## BMAL1 Basic helix-loop-helix ARNT-like protein 1 in Homo sapiens [O00327]

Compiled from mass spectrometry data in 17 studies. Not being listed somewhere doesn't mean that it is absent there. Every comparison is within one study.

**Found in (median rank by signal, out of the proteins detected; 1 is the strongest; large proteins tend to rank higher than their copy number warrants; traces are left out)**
- NT2-D1 cells [no. 3300 of 4800 (1 study)]
- placenta barrier model [no. 4300 of 7000 (1 study)]
- 1321N1 cells [no. 5700 of 11000 (1 study)]
- N/TERT-1 keratinocytes [no. 4500 of 6900 (1 study)]
- NCI-H660 cells [no. 5600 of 9500 (1 study)]
- HT-1080 cells [no. 5800 of 8900 (1 study)]
- MDA-MB-468 cells [no. 6900 of 11000 (1 study)]
- SK-MEL-28 cells [no. 7500 of 11000 (1 study)]
- HCT116 cells [no. 7500 of 11000 (1 study)]

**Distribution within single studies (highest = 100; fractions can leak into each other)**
- COG-LL-317 cells 100, MOLT-16 cells 81, COG-LL-319h cells 77, RPMI-8402 cells 74, down to CCRF-CEM cells 18

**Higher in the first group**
- Torin plus CK2 inhibitor vs Torin alone, in cultured human cells (FamC set): 1.3x (n=4)
- indisulam (24 h) vs DMSO, in human HCT116 cells: 1.6x (n=6)
- MG132 (from 2 h after infection) vs no MG132, in vaccinia virus infection at 12 h, in human HFFF-TERT fibroblasts: 1.3x (n=3)
- hydrogen peroxide (2 h, lysed 24 h later) vs untreated, in proliferative early-passage human IMR90 lung fibroblasts: 1.6x (n=3)

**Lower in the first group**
- ancestral SARS-CoV-2 (3 days) vs not infected, in human Calu-3 lung adenocarcinoma cells: 1.4x (n=3)
- embryoid body differentiation vs undifferentiated stem cells, in embryoid bodies differentiated from human HS980 embryonic stem cells vs human HS980 embryonic stem cells: 1.3x (n=3)
- Torin2 (24 h) vs DMSO, in human HMC3 microglial cells: 1.7x (n=3)
- Inflachromene (5 days) vs untreated, in proliferative early-passage human IMR90 lung fibroblasts: 2.5x (n=3)
- DMAG-17 (3 days) vs untreated, in proliferative early-passage human IMR90 lung fibroblasts: quantified only in untreated (n=3)

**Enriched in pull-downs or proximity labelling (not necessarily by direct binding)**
- ARNTL pull-down vs IgG, enzalutamide-resistant 42D cells, in RIME pull-downs from human 42D enzalutamide-resistant prostate cancer cells: quantified only in ARNTL 42D (n=4)
- wild-type consensus motif bait vs mutated consensus motif bait, in DNA-bait pull-downs from extracts of human acute leukemia cells: quantified only in consensus wild-type (n=4)
- ARNTL pull-down vs IgG, cells in FBS, in RIME pull-downs from human LNCaP prostate cancer cells: 720x (n=4)
- ARNTL pull-down vs IgG, cells treated with enzalutamide for 48 h, in RIME pull-downs from human LNCaP prostate cancer cells: quantified only in ARNTL enzalutamide (n=4)

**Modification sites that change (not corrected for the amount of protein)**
- S42 phosphorylation (O00327): 10% serum (10 min) vs untreated, in human BT-474 cells: 1.8x higher (n=4)
- S42 phosphorylation (O00327): 10% serum (10 min) vs untreated, in human cardiac myocytes (HCM) in culture: 1.8x higher (n=4)
- S42 phosphorylation (O00327): 10% serum (10 min) vs untreated, in human DLD-1 cells: 1.5x higher (n=4)
- S42 phosphorylation (O00327): 10% serum (10 min) vs untreated, in human HaCaT cells: 8.1x higher (n=4)